# Sus scrofa LSAMP, Limbic system associated membrane protein

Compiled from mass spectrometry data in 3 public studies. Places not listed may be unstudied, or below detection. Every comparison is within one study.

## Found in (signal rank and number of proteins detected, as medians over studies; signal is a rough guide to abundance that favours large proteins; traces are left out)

• cerebrospinal fluid; #150 of 740 (1 study)
• cerebral cortex; #990 of 4600 (1 study)
• caudate nucleus; #1200 of 5100 (1 study)
• pituitary gland; #2100 of 6400 (1 study)
• anterior pituitary cells; #4400 of 6400 (1 study)